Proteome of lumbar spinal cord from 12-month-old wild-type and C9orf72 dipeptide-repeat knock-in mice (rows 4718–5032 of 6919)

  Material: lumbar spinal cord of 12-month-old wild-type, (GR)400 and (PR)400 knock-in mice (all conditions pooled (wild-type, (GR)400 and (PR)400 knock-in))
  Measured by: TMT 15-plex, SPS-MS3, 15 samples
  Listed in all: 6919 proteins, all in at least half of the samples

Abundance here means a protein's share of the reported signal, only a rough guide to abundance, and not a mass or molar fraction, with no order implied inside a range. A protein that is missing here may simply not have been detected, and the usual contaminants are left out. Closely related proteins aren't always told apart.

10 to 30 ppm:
Alpha- and gamma-adaptin-binding protein p34 (Aagab) [Q8R2R3]; Phospholipase ABHD3 (Abhd3) [Q91ZH7]; Angiotensin-converting enzyme (Ace) [P09470]; Alpha-actinin-2 (Actn2) [Q9JI91]; Protein argonaute-3 (Ago3) [Q8CJF9]; A-kinase anchor protein 1, mitochondrial (Akap1) [O08715]; GDP-Man:Man(3)GlcNAc(2)-PP-Dol alpha-1,2-mannosyltransferase (Alg11) [Q3TZM9]; Alpha-ketoglutarate-dependent dioxygenase alkB homolog 3 (Alkbh3) [Q8K1E6]; Alpha-methylacyl-CoA racemase (Amacr) [O09174]; E3 ubiquitin-protein ligase AMFR (Amfr) [Q9R049]; Amphoterin-induced protein 1 (Amigo1) [Q80ZD8]; Anaphase-promoting complex subunit 5 (Anapc5) [Q8BTZ4]; Ankyrin repeat domain-containing protein 27 (Ankrd27) [Q3UMR0]; Serine/threonine-protein phosphatase 6 regulatory ankyrin repeat subunit B (Ankrd44) [B2RXR6]; AP-1 complex subunit sigma-1A (Ap1s1) [P61967]; Ubiquitin-like protein ATG12 (Atg12) [Q9CQY1]; Phospholipid-transporting ATPase 11C (Atp11c) [Q9QZW0]; V-type proton ATPase subunit S1 (Atp6ap1) [Q9R1Q9].
ATR-interacting protein (Atrip) [Q8BMG1]; Transcriptional regulator ATRX (Atrx) [Q61687]; BAG family molecular chaperone regulator 4 (Bag4) [Q8CI61]; C2 calcium-dependent domain-containing protein 4C (C2cd4c) [Q5HZI2]; Guanine nucleotide exchange factor C9orf72 homolog (C9orf72) [Q6DFW0]; Calcium homeostasis modulator protein 5 (Calhm5) [Q8R100]; Coiled-coil domain-containing protein 85A (Ccdc85a) [Q5SP85]; Parafibromin (Cdc73) [Q8JZM7]; Cell death-inducing p53-target protein 1 (Cdip1) [Q9DB75]; H(+)/Cl(-) exchange transporter 7 (Clcn7) [O70496]; CCR4-NOT transcription complex subunit 2 (Cnot2) [Q8C5L3]; CCR4-NOT transcription complex subunit 3 (Cnot3) [Q8K0V4]; CCR4-NOT transcription complex subunit 9 (Cnot9) [Q9JKY0]; Cytochrome c oxidase assembly factor 3 homolog, mitochondrial (Coa3) [Q9D2R6]; Cytochrome c oxidase subunit 4 isoform 2, mitochondrial (Cox4i2) [Q91W29]; Copine-5 (Cpne5) [Q8JZW4]; CREB-regulated transcription coactivator 1 (Crtc1) [Q68ED7]; Protein CASP (Cux1) [P70403].
Cytochrome P450 2S1 (Cyp2s1) [Q9DBX6]; Diacylglycerol lipase-beta (Daglb) [Q91WC9]; DENN domain-containing protein 4C (Dennd4c) [A6H8H2]; Deoxyhypusine synthase (Dhps) [Q3TXU5]; Divergent protein kinase domain 1B (Dipk1b) [Q99ML4]; DNA (cytosine-5)-methyltransferase 1 (Dnmt1) [P13864]; Protein DOP1B (Dop1b) [Q3UHQ6]; Zinc finger protein ubi-d4 (Dpf2) [Q61103]; Dual specificity phosphatase 28 (Dusp28) [Q8BTR5]; Transcription factor COE3 (Ebf3/Ebf2/Ebf1) [O08791]; EEF1A lysine methyltransferase 1 (Eef1akmt1) [Q9CY45]; EH domain-binding protein 1-like protein 1 (Ehbp1l1) [Q99MS7]; Eukaryotic translation initiation factor 2D (Eif2d) [Q61211]; ELAV-like protein 2 (Elavl2) [Q60899]; ELMO domain-containing protein 1 (Elmod1) [Q3V1U8]; Bis(5'-adenosyl)-triphosphatase enpp4 (Enpp4) [Q8BTJ4]; Exosome complex component RRP43 (Exosc8) [Q9D753]; F-box/LRR-repeat protein 16 (Fbxl16) [A2RT62].
F-box only protein 44 (Fbxo44) [Q8BK26]; Fermitin family homolog 3 (Fermt3) [Q8K1B8]; Four and a half LIM domains protein 3 (Fhl3) [Q9R059]; Pre-mRNA 3'-end-processing factor FIP1 (Fip1l1) [Q9D824]; DOMON domain-containing protein FRRS1L (Frrs1l) [B1AXV0]; Alpha-galactosidase A (Gla) [P51569]; Guanine nucleotide-binding protein G(olf) subunit alpha (Gnal) [Q8CGK7]; GRAM domain-containing protein 4 (Gramd4) [Q8CB44]; Delphilin (Grid2ip) [Q0QWG9]; Growth hormone-regulated TBC protein 1 (Grtp1) [Q9D3N8]; Eukaryotic peptide chain release factor GTP-binding subunit ERF3B (Gspt2) [Q149F3]; H-2 class I histocompatibility antigen, Q10 alpha chain (H2-Q10) [P01898]; Homer protein homolog 2 (Homer2) [Q9QWW1]; Neuron-specific calcium-binding protein hippocalcin (Hpca) [P84075]; Immunoglobulin heavy constant gamma 2B (Ighg2b) [P01867]; Potassium voltage-gated channel subfamily A member 6 (Kcna6) [Q61923]; A-type voltage-gated potassium channel KCND1 (Kcnd1) [Q03719]; Lysine-specific histone demethylase 1A (Kdm1a) [Q6ZQ88].
Dyslexia-associated protein KIAA0319-like protein (Kiaa0319l) [Q8K135]; Kinesin-like protein KIF13A (Kif13a) [Q9EQW7]; Kinetochore-associated protein 1 (Kntc1) [Q8C3Y4]; La-related protein 4 (Larp4) [Q8BWW4]; Lipoyl synthase, mitochondrial (Lias) [Q99M04]; Lysophospholipid acyltransferase LPCAT4 (Lpcat4) [Q6NVG1]; Phosphatidate phosphatase LPIN1 (Lpin1) [Q91ZP3]; Lipopolysaccharide-responsive and beige-like anchor protein (Lrba) [Q9ESE1]; DISP complex protein LRCH3 (Lrch3) [Q8BVU0]; Lymphocyte-specific protein 1 (Lsp1) [P19973]; Tyrosine-protein kinase Lyn (Lyn) [P25911]; Guanine nucleotide exchange factor DBS (Mcf2l) [Q64096]; Mediator of RNA polymerase II transcription subunit 24 (Med24) [Q99K74]; Multiple epidermal growth factor-like domains protein 9 (Megf9) [Q8BH27]; GATOR2 complex protein MIOS (Mios) [Q8VE19]; Methylmalonic aciduria type A homolog, mitochondrial (Mmaa) [Q8C7H1]; Large ribosomal subunit protein uL13m (Mrpl13) [Q9D1P0]; Small ribosomal subunit protein uS10m (Mrps10) [Q80ZK0].
DNA mismatch repair protein Msh6 (Msh6) [P54276]; Poly(A) RNA polymerase, mitochondrial (Mtpap) [Q9D0D3]; Nascent polypeptide-associated complex subunit alpha (Naca) [Q60817]; Nuclear factor NF-kappa-B p105 subunit (Nfkb1) [P25799]; Nicotinamide/nicotinic acid mononucleotide adenylyltransferase 2 (Nmnat2) [Q8BNJ3]; Nuclear receptor-binding factor 2 (Nrbf2) [Q8VCQ3]; Cytosolic Fe-S cluster assembly factor NUBP1 (Nubp1) [Q9R060]; Nucleoporin p58/p45 (Nup58) [Q8R332]; Oxysterol-binding protein-related protein 11 (Osbpl11) [Q8CI95]; OTU domain-containing protein 7A (Otud7a) [Q8R554]; Ig kappa chain V-V region HP 93G7 (P01645); Pantothenate kinase 1 (Pank1) [Q8K4K6]; Pannexin-2 (Panx2) [Q6IMP4]; Presenilin-associated rhomboid-like protein, mitochondrial (Parl) [Q5XJY4]; Probable proline--tRNA ligase, mitochondrial (Pars2) [Q8CFI5]; PAX3- and PAX7-binding protein 1 (Paxbp1) [P58501]; Protocadherin gamma-A4 (Pcdhga4) [Q91XY4]; PCI domain-containing protein 2 (Pcid2) [Q8BFV2].
Neuroendocrine convertase 2 (Pcsk2) [P21661]; Programmed cell death protein 2 (Pdcd2) [P46718]; High affinity cGMP-specific 3',5'-cyclic phosphodiesterase 9A (Pde9a) [O70628]; Lysine-specific demethylase PHF2 (Phf2) [Q9WTU0]; PHD finger protein 6 (Phf6) [Q9D4J7]; Phosphatidylinositol 4-phosphate 5-kinase type-1 alpha (Pip5k1a) [P70182]; E3 ubiquitin-protein ligase Praja-2 (Pja2) [Q80U04]; Prepronociceptin (Pnoc) [Q64387]; Serine/threonine-protein phosphatase PP1-gamma catalytic subunit (Ppp1cc) [P63087]; Protein kinase C theta type (Prkcq) [Q02111]; L-seryl-tRNA(Sec) kinase (Pstk) [Q8BP74]; Tyrosine-protein phosphatase non-receptor type 12 (Ptpn12) [P35831]; PX domain-containing protein kinase-like protein (Pxk) [Q8BX57]; R3H and coiled-coil domain-containing protein 1 (R3hcc1) [Q8BSI6]; Ras-related protein Rab-33A (Rab33a) [P97950]; Guanine nucleotide exchange factor for Rab-3A (Rab3il1) [Q8VDV3]; Prenylated Rab acceptor protein 1 (Rabac1) [Q9Z0S9]; RAF proto-oncogene serine/threonine-protein kinase (Raf1) [Q99N57].
Ankycorbin (Rai14) [Q9EP71]; RasGAP-activating-like protein 1 (Rasal1) [Q9Z268]; Ras association domain-containing protein 2 (Rassf2) [Q8BMS9]; Retinol dehydrogenase 13 (Rdh13) [Q8CEE7]; Regulator of G-protein signaling 7-binding protein (Rgs7bp) [Q8BQP9]; Regulator of microtubule dynamics protein 2 (Rmdn2) [Q8BSE0]; E3 ubiquitin-protein ligase RNF13 (Rnf13) [O54965]; Ribose-5-phosphate isomerase (Rpia) [P47968]; RUN domain-containing protein 3B (Rundc3b) [Q6PDC0]; Protein S100-A10 (S100a10) [P08207]; SANT and BTB domain regulator of class switch recombination (Sanbr) [Q68FF0]; Sodium channel regulatory subunit beta-3 (Scn3b) [Q8BHK2]; Protein transport protein Sec24A (Sec24a) [Q3U2P1]; Semaphorin-6D (Sema6d) [Q76KF0]; O-phosphoseryl-tRNA(Sec) selenium transferase (Sepsecs) [Q6P6M7]; Sphingosine-1-phosphate phosphatase 1 (Sgpp1) [Q9JI99]; Protein shisa-4 (Shisa4) [Q8CA71]; NAD-dependent protein deacetylase sirtuin-3 (Sirt3) [Q8R104].
Solute carrier family 25 member 16 (Slc25a16) [Q8C0K5]; Mitochondrial glutathione transporter SLC25A40 (Slc25a40) [Q8BGP6]; Histone-lysine N-methyltransferase SMYD3 (Smyd3) [Q9CWR2]; Protein spinster homolog 1 (Spns1) [Q8R0G7]; Translocon-associated protein subunit alpha (Ssr1) [Q9CY50]; StAR-related lipid transfer protein 13 (Stard13) [Q923Q2]; Serine/threonine-protein kinase 26 (Stk26) [Q99JT2]; Serine/threonine-protein kinase 32C (Stk32c) [Q8QZV4]; Serine/threonine-protein kinase 4 (Stk4) [Q9JI11]; Supervillin (Svil) [Q8K4L3]; Synaptoporin (Synpr) [Q8BGN8]; TGF-beta-activated kinase 1 and MAP3K7-binding protein 3 (Tab3) [Q571K4]; Transport and Golgi organization 2 homolog (Tango2) [P54797]; Serine/threonine-protein kinase TAO3 (Taok3) [Q8BYC6]; Dimethyladenosine transferase 1, mitochondrial (Tfb1m) [Q8JZM0]; Transforming growth factor beta-1-induced transcript 1 protein (Tgfb1i1) [Q62219]; Thiamine-triphosphatase (Thtpa) [Q8JZL3]; Mitochondrial import inner membrane translocase subunit Tim23 (Timm23) [Q9WTQ8].
Complex I assembly factor TIMMDC1, mitochondrial (Timmdc1) [Q8BUY5]; Transmembrane and coiled-coil domains protein 1 (Tmcc1) [Q69ZZ6]; Transmembrane protein 132E (Tmem132e) [Q6IEE6]; Protein O-mannosyl-transferase TMTC3 (Tmtc3) [Q8BRH0]; Tumor necrosis factor receptor superfamily member 21 (Tnfrsf21) [Q9EPU5]; Trinucleotide repeat-containing gene 6B protein (Tnrc6b) [Q8BKI2]; Tetraspanin-15 (Tspan15) [F7BWT7]; Tetraspanin-8 (Tspan8) [Q8R3G9]; Tetratricopeptide repeat protein 9B (Ttc9b) [Q9D6E4]; Ubiquitin-associated protein 1 (Ubap1) [Q8BH48]; Ubiquitin-conjugating enzyme E2 R2 (Ube2r2) [Q6ZWZ2]; Ubiquitin-protein ligase E3B (Ube3b) [Q9ES34]; Ubiquitin carboxyl-terminal hydrolase 20 (Usp20) [Q8C6M1]; Guanine nucleotide exchange factor VAV3 (Vav3) [Q9R0C8]; Vacuole membrane protein 1 (Vmp1) [Q99KU0]; VPS9 domain-containing protein 1 (Vps9d1) [Q8C190]; YLP motif-containing protein 1 (Ylpm1) [Q9R0I7]; Zinc finger Ran-binding domain-containing protein 2 (Zranb2) [Q9R020].

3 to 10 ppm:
Ankyrin repeat and BTB/POZ domain-containing protein 2 (Abtb2) [Q7TQI7]; Disintegrin and metalloproteinase domain-containing protein 9 (Adam9) [Q61072]; Adenylate cyclase type 3 (Adcy3) [Q8VHH7]; RNA helicase aquarius (Aqr) [Q8CFQ3]; Aryl hydrocarbon receptor nuclear translocator 2 (Arnt2) [Q61324]; Bcl-2-like protein 13 (Bcl2l13) [P59017]; B-cell CLL/lymphoma 7 protein family member A (Bcl7a) [Q9CXE2]; Protein bicaudal D homolog 1 (Bicd1) [Q8BR07]; BH3-interacting domain death agonist (Bid) [P70444]; Protein BRICK1 (Brk1) [Q91VR8]; Complement C1q tumor necrosis factor-related protein 4 (C1qtnf4) [Q8R066]; Voltage-dependent L-type calcium channel subunit alpha-1C (Cacna1c) [Q01815]; Capping protein, Arp2/3 and myosin-I linker protein 3 (Carmil3) [Q3UFQ8]; Coiled-coil domain-containing protein 12 (Ccdc12) [Q8R344]; Coiled-coil domain-containing protein 9 (Ccdc9) [Q8VC31]; Cell division cycle protein 16 homolog (Cdc16) [Q8R349]; Anaphase-promoting complex subunit CDC26 (Cdc26) [Q99JP4]; Cell division cycle protein 27 homolog (Cdc27) [A2A6Q5]; Phosphatidate cytidylyltransferase 1 (Cds1) [P98191]; Centrosomal protein of 131 kDa (Cep131) [Q62036]; Conserved oligomeric Golgi complex subunit 5 (Cog5) [Q8C0L8]; Conserved oligomeric Golgi complex subunit 8 (Cog8) [Q9JJA2]; Cytokine receptor-like factor 3 (Crlf3) [Q9Z2L7]; Chondroitin sulfate proteoglycan 5 (Cspg5) [Q71M36]; UPF0462 protein C4orf33 homolog (D3Ertd751e) [Q8BGN2]; DDB1- and CUL4-associated factor 5 (Dcaf5) [Q80T85]; DENN domain-containing protein 11 (Dennd11) [Q3UHG7]; Desumoylating isopeptidase 1 (Desi1) [Q9CQT7]; Disks large homolog 5 (Dlg5) [E9Q9R9]; DnaJ homolog subfamily C member 28 (Dnajc28) [Q8VCE1].
Dual specificity protein phosphatase 14 (Dusp14) [Q9JLY7]; Dymeclin (Dym) [Q8CHY3]; Probable rRNA-processing protein EBP2 (Ebna1bp2) [Q9D903]; Translation initiation factor eIF2B subunit beta (Eif2b2) [Q99LD9]; ER membrane protein complex subunit 6 (Emc6) [Q9CQW0]; Echinoderm microtubule-associated protein-like 5 (Eml5) [Q8BQM8]; Ectopic P granules protein 5 homolog (Epg5) [Q80TA9]; Epsin-3 (Epn3) [Q91W69]; Acyl-CoA (8-3)-desaturase (Fads1) [Q920L1]; Protein FAM117B (Fam117b) [Q3U3E2]; Fibulin-1 (Fbln1) [Q08879]; FERM domain-containing protein 5 (Frmd5) [Q6P5H6]; Alpha-(1,6)-fucosyltransferase (Fut8) [Q9WTS2]; FXYD domain-containing ion transport regulator 7 (Fxyd7) [P59648]; GTPase-activating Rap/Ran-GAP domain-like protein 3 (Garnl3) [Q3V0G7]; Dihydroxyacetone phosphate acyltransferase (Gnpat) [P98192]; Protein Aster-B (Gramd1b) [Q80TI0]; Transcription initiation factor IIB (Gtf2b) [P62915]; E3 ubiquitin-protein ligase HACE1 (Hace1) [Q3U0D9]; Protein-cysteine N-palmitoyltransferase HHAT-like protein (Hhatl) [Q9D1G3]; Intraflagellar transport protein 81 homolog (Ift81) [O35594]; Interleukin-33 (Il33) [Q8BVZ5]; Inositol monophosphatase 2 (Impa2) [Q91UZ5]; Protein inscuteable homolog (Insc) [Q3HNM7]; Kv channel-interacting protein 4 (Kcnip4) [Q6PHZ8]; Kelch domain-containing protein 7A (Klhdc7a) [A2APT9]; LEM domain-containing protein 2 (Lemd2) [Q6DVA0]; LHFPL tetraspan subfamily member 3 protein (Lhfpl3) [Q9CTN8]; LIM domain-containing protein 1 (Limd1) [Q9QXD8]; Volume-regulated anion channel subunit LRRC8D (Lrrc8d) [Q8BGR2].
E3 ubiquitin-protein transferase MAEA (Maea) [Q4VC33]; Beta-mannosidase (Manba) [Q8K2I4]; N6-Methyl-AMP deaminase (Mapda) [Q80SY6]; Mitogen-activated protein kinase 14 (Mapk14) [P47811]; Methionine--tRNA ligase, mitochondrial (Mars2) [Q499X9]; Multiple epidermal growth factor-like domains protein 10 (Megf10) [Q6DIB5]; Max-binding protein MNT (Mnt) [O08789]; Molybdopterin synthase catalytic subunit (Mocs2) [Q9Z223]; Motile sperm domain-containing protein 2 (Mospd2) [Q9CWP6]; Large ribosomal subunit protein bL17m (Mrpl17) [Q9D8P4]; Large ribosomal subunit protein mL45 (Mrpl45) [Q9D0Q7]; Small ribosomal subunit protein uS3m (Mrps24) [Q9CQV5]; Transcription termination factor 2, mitochondrial (Mterf2) [Q8BKY8]; Nuclear receptor coactivator 2 (Ncoa2) [Q61026]; Nexilin (Nexn) [Q7TPW1]; Neuropilin-1 (Nrp1) [P97333]; NT-3 growth factor receptor (Ntrk3) [Q6VNS1]; Cytosolic Fe-S cluster assembly factor NUBP2 (Nubp2) [Q9R061]; OTU domain-containing protein 4 (Otud4) [B2RRE7]; Poly(A)-specific ribonuclease PARN (Parn) [Q8VDG3]; Dual specificity calcium/calmodulin-dependent 3',5'-cyclic nucleotide phosphodiesterase 1A (Pde1a) [Q61481]; 3',5'-cyclic-AMP phosphodiesterase 4A (Pde4a) [O89084]; Phosphatidylinositol 4-phosphate 3-kinase C2 domain-containing subunit alpha (Pik3c2a) [Q61194]; Pleckstrin homology domain-containing family A member 1 (Plekha1) [Q8BUL6]; Pleckstrin homology domain-containing family A member 4 (Plekha4) [Q8VC98]; Pleckstrin homology domain-containing family F member 1 (Plekhf1) [Q3TB82]; DNA-directed RNA polymerases I, II, and III subunit RPABC1 (Polr2e) [Q80UW8]; Liprin-beta-2 (Ppfibp2) [O35711]; Focal adhesion kinase 1 (Ptk2) [P34152]; Tyrosine-protein phosphatase non-receptor type 6 (Ptpn6) [P29351].
Ras-related protein Rab-15 (Rab15) [Q8K386]; Rab-like protein 3 (Rabl3) [Q9D4V7]; Ras-related C3 botulinum toxin substrate 3 (Rac3) [P60764]; Ribonucleoprotein PTB-binding 1 (Raver1) [Q9CW46]; RNA-binding motif, single-stranded-interacting protein 3 (Rbms3) [Q8BWL5]; Chaperone Ric-8B (Ric8b) [Q80XE1]; Ribonuclease T2-B (Rnaset2b/Rnaset2a) [C0HKG6]; SR-related and CTD-associated factor 8 (Scaf8) [Q6DID3]; Heparin cofactor 2 (Serpind1) [P49182]; SHC-transforming protein 2 (Shc2) [Q8BMC3]; Protein shisa-6 (Shisa6) [Q3UH99]; Sodium/potassium/calcium exchanger 3 (Slc24a3) [Q99PD7]; Acetyl-coenzyme A transporter 1 (Slc33a1) [Q99J27]; Sodium-coupled neutral amino acid symporter 1 (Slc38a1) [Q8K2P7]; Zinc transporter SLC39A7 (Slc39a7) [Q31125]; High affinity choline transporter 1 (Slc5a7) [Q8BGY9]; Cationic amino acid transporter 2 (Slc7a2) [P18581]; U2 small nuclear ribonucleoprotein B'' (Snrpb2) [Q9CQI7]; Spermatogenesis-associated serine-rich protein 2 (Spats2) [Q8K1N4]; SPATS2-like protein (Spats2l) [Q91WJ7]; Testican-3 (Spock3) [Q8BKV0]; Signal peptide peptidase-like 2A (Sppl2a) [Q9JJF9]; Serine/threonine-protein kinase 32A (Stk32a) [Q8BGW6]; CST complex subunit STN1 (Stn1) [Q8K2X3]; Sulfotransferase 1A1 (Sult1a1) [P52840]; Tomoregulin-2 (Tmeff2) [Q9QYM9]; Trafficking protein particle complex subunit 1 (Trappc1) [Q5NCF2]; Titin (Ttn) [A2ASS6]; Upstream-binding protein 1 (Ubp1) [Q811S7]; UBX domain-containing protein 2B (Ubxn2b) [Q0KL01].
UBX domain-containing protein 7 (Ubxn7) [Q6P5G6]; Mitochondrial brown fat uncoupling protein 1 (Ucp1) [P12242]; Uridine phosphorylase 1 (Upp1) [P52624]; Cytochrome b-c1 complex subunit 9 (Uqcr10) [Q8R1I1]; Uroporphyrinogen-III synthase (Uros) [P51163]; Ubiquitin carboxyl-terminal hydrolase 46 (Usp46) [P62069]; Vacuolar ATPase assembly protein VMA22 (Vma22) [Q8VE99]; von Willebrand factor (Vwf) [Q8CIZ8]; WD repeat and FYVE domain-containing protein 2 (Wdfy2) [Q8BUB4]; Ribosome biogenesis protein WDR12 (Wdr12) [Q9JJA4]; GATOR2 complex protein WDR59 (Wdr59) [Q8C0M0]; tRNA (34-2'-O)-methyltransferase regulator WDR6 (Wdr6) [Q99ME2]; X-ray repair cross-complementing protein 5 (Xrcc5) [P27641]; Y-box-binding protein 1 (Ybx1) [P62960]; Zinc finger FYVE domain-containing protein 21 (Zfyve21) [Q8VCM3].